== dppA3 (ABC transporter) in Rhizobium favelukesii ==

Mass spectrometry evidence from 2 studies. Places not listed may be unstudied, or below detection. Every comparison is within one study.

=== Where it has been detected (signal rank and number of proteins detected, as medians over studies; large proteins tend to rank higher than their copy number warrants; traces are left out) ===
cultured cells	rank 60 of 3300 (1 study)

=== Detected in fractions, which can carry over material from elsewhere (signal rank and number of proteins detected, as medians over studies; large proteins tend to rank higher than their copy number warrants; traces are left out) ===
cultured cells, culture medium	rank 37 of 1000 (1 study)
cultured cells, cytosol	rank 63 of 1800 (1 study)